# Sus scrofa DIP2C – Disco interacting C

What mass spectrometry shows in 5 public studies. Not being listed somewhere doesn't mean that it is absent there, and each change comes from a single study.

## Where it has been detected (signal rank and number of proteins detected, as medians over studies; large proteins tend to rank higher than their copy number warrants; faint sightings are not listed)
* caudate nucleus [rank 1600 of 5100 (1 study)]
* cerebral cortex [rank 1800 of 4600 (1 study)]
* artery [rank 1300 of 2100 (1 study)]
* skeletal muscle [rank 2100 of 3000 (1 study)]
* longissimus dorsi muscle [rank 3300 of 5100 (1 study)]
* left ventricle [rank 3400 of 5000 (1 study)]
* right ventricle [rank 3500 of 5000 (1 study)]